# Equus caballus SRI, Sorcin

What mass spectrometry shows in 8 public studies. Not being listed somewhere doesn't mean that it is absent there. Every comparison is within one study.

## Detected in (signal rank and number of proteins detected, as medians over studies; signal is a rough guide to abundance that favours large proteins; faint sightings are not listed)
* endometrium: #240 of 2000 (1 study)
* superficial digital flexor tendon: #430 of 4600 (1 study)
* deep digital flexor tendon: #450 of 3900 (1 study)
* articular cartilage: #410 of 3000 (1 study)
* common digital extensor tendon: #600 of 3800 (1 study)
* synovial fluid: #270 of 670 (1 study)
* right atrium: #780 of 3900 (2 studies, 730 to 840)
* left atrium: #720 of 3100 (3 studies, 640 to 1100)
* myofibroblasts: #940 of 3200 (1 study)
* right ventricle: #1200 of 4600 (1 study)
* left ventricle: #1200 of 3600 (2 studies, 920 to 1400)

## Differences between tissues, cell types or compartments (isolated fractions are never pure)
* superficial digital flexor tendon vs common digital extensor tendon [Equus caballus]: 1.6-fold higher (n=19)